== CHLM – Magnesium protoporphyrin IX methyltransferase, chloroplastic in Arabidopsis thaliana ==

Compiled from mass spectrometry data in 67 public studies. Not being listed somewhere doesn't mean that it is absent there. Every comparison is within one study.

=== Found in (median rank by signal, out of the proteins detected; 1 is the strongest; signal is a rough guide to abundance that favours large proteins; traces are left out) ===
* leaf epidermis  #400 of 3700 (1 study)
* leaf  #340 of 2100 (17 studies, middle half 260 to 540)
* shoot  #510 of 4400 (5 studies, 390 to 1100)
* leaf epidermis (Arabidopsis thaliana with Fusarium graminearum)  #500 of 3600 (1 study)
* rosette  #420 of 2500 (5 studies, 140 to 820)
* seedling  #520 of 3800 (21 studies, middle half 380 to 740)
* whole plant  #740 of 4600 (5 studies, 450 to 1800)
* seedling (Arabidopsis thaliana with Actinacidiphila cocklensis)  #610 of 2400 (1 study)
* seedling (Arabidopsis thaliana with Actinacidiphila bryophytorum)  #620 of 2400 (1 study)
* cell suspension culture  #3200 of 4800 (1 study)
* seed  #4200 of 7800 (1 study)

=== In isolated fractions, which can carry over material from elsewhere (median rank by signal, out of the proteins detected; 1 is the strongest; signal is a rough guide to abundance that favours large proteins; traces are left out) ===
* chloroplasts  #130 of 3700 (1 study)
* leaf, chloroplasts  #97 of 1400 (1 study)
* shoot, thylakoids  #140 of 2600 (1 study)
* leaf, thylakoid membranes  #140 of 1100 (3 studies, 100 to 160)
* leaf, thylakoid BN-PAGE band 1  #120 of 460 (1 study)
* leaf, thylakoid BN-PAGE band 3  #110 of 380 (1 study)
* leaf, ammonium sulfate fraction  #280 of 1300 (1 study)

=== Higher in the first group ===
* 72 h vs 48 h after imbibition, in seeds of Arabidopsis thaliana Col-0: 7.4x (n=3)
* 8 h white light vs 0 h (etiolated), in whole seedlings of Arabidopsis thaliana Col-0 grown 3 days in the dark: 2.1x (n=3)
* 12 h white light vs 0 h (etiolated), in whole seedlings of Arabidopsis thaliana Col-0 grown 3 days in the dark: 2.5x (n=3)
* 24 h white light vs 0 h (etiolated), in whole seedlings of Arabidopsis thaliana Col-0 grown 3 days in the dark: 7.3x (n=3)
* 48 h white light vs 0 h (etiolated), in whole seedlings of Arabidopsis thaliana Col-0 grown 3 days in the dark: 10x (n=3); this study has 2 more such comparisons
* light-grown vs dark-grown, in Arabidopsis thaliana cell suspension cultures: 2.8x (n=4)

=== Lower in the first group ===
* combined high light and chilling stress (72 h) vs control conditions, in Col-0, in rosette leaves of Arabidopsis thaliana Col-0 plants: 1.5x (n=3)
* iron deficiency vs control, in rosette leaves of hydroponically grown Arabidopsis thaliana Col-0 plants: 2.2x (n=4)
* simultaneous copper and iron deficiency vs control, in rosette leaves of hydroponically grown Arabidopsis thaliana Col-0 plants: 2x (n=4)
* cold (5 °C, 7 days) in the dark vs 20 °C at standard light, both with dexamethasone, in leaves of hydroponically grown Arabidopsis thaliana plants carrying dexamethasone-inducible HvCKX2 (DEX:CKX): 3.7x
* deg1 mutant vs wild type, normal light, in leaves of 5-week-old Arabidopsis thaliana Col-0 plants: 1.6x (n=4)
* deg158 triple mutant vs wild type, normal light, in leaves of 5-week-old Arabidopsis thaliana Col-0 plants: 2x (n=4)
* bpg2 mutant with heterozygous uS10c deletion vs wild type, in 3-day-old Arabidopsis thaliana seedlings: 2.1x (n=3)
* 150 mM NaCl for 2 days vs untreated, in Col-0, in seedlings of Arabidopsis thaliana Col-0: 2.4x (n=3)
* lincomycin vs untreated, in Col-0, in 6-day-old Arabidopsis thaliana Col-0 seedlings: 120x (n=3)
* lincomycin vs untreated, in gun1-102 mutant, in 6-day-old Arabidopsis thaliana gun1-102 mutant seedlings: 180x (n=3)
* var1-1 mutant vs wild type, under cold stress at 12 °C, in whole Arabidopsis thaliana plants: 140x (n=3)
* carbon starvation vs control with carbon, in Arabidopsis thaliana Col-0 plants: 5.6x (n=4)
* nitrogen starvation vs control with nitrogen, in Arabidopsis thaliana Col-0 plants: 4.4x (n=4)
* carbon starvation vs control with carbon, in atg5 knockout, in Arabidopsis thaliana plants: 7.1x (n=4)
* nitrogen starvation vs control with nitrogen, in atg5 knockout, in Arabidopsis thaliana plants: 6.5x (n=4); this study has 4 more such comparisons

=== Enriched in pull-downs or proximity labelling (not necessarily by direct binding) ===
* GFP-FREE1 pull-down vs GFP alone, in anti-GFP pull-downs from Arabidopsis thaliana seedlings: quantified only in GFP-FREE1 (n=3)
* AP-3β-GFP pull-down vs GFP alone, in anti-GFP pull-downs from 7-day-old Arabidopsis thaliana seedlings expressing AP-3β-GFP vs anti-GFP pull-downs from 7-day-old Arabidopsis thaliana seedlings expressing GFP: quantified only in AP-3β-GFP (n=2)
* SWP73B-YFP pull-down vs YFP-only control, in anti-GFP pull-downs from three-week-old Arabidopsis thaliana plants: 2.6x (n=6)
* SWP73A-YFP pull-down vs YFP-only control, in anti-GFP pull-downs from three-week-old Arabidopsis thaliana plants: 2.4x (n=6)
* TurboID-ROP6 pull-down vs TurboID-YFP alone, both mock-treated, in streptavidin pull-downs from 7-day-old Arabidopsis thaliana seedlings expressing TurboID-Venus-ROP6 vs streptavidin pull-downs from 7-day-old Arabidopsis thaliana seedlings expressing TurboID-YFP: 10x (n=3)
* TurboID-ROP6 pull-down vs TurboID-YFP alone, both IAA-treated, in streptavidin pull-downs from 7-day-old Arabidopsis thaliana seedlings expressing TurboID-Venus-ROP6 vs streptavidin pull-downs from 7-day-old Arabidopsis thaliana seedlings expressing TurboID-YFP: 4.1x (n=3)